**Val-Trp**

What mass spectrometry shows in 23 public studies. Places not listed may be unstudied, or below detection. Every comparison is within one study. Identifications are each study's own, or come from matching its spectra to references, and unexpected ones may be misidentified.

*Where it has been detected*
  feces (Mus musculus) [7 studies]
  feces (Rattus norvegicus) [3 studies]
  cultured cells (Amycolatopsis japonicum) [1 study]
  plant extract (Cyrtopodium glutiniferum) [1 study]
  feces (Homo sapiens) [1 study]
  lettuce (Lactuca sativa) [1 study]
  silage (Medicago sativa) [1 study]
  duodenum (Mus musculus) [1 study]
  jejunum (Mus musculus) [1 study]
  stomach (Mus musculus) [1 study]
  fruit placenta (Solanum lycopersicum) [1 study]
  seed (Solanum lycopersicum) [1 study]
  fruit skin (Solanum lycopersicum) [1 study]
  tomato (Solanum lycopersicum) [1 study]
  cultured cells (Streptomyces pratensis) [1 study]
  cultured cells (Streptomyces sp. 11-1-2) [1 study]
  feces (microbial community with Felis chaus) [1 study]
  feces (microbial community with Nasua nasua) [1 study]

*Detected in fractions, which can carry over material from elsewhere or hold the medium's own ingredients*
  cultured cells, culture medium (Staphylococcus aureus) [2 studies]
  cultured cells, culture medium (Chlorogloeopsis fritschii) [1 study]
  cultured cells, culture medium (Fischerella muscicola) [1 study]
  cultured cells, culture medium (Leptolyngbya boryana) [1 study]
  cultured cells, culture medium (Mastigocladus laminosus) [1 study]
  cultured cells, culture medium (Tolypothrix tenuis) [1 study]
  cultured cells, culture medium (Trichormus variabilis) [1 study]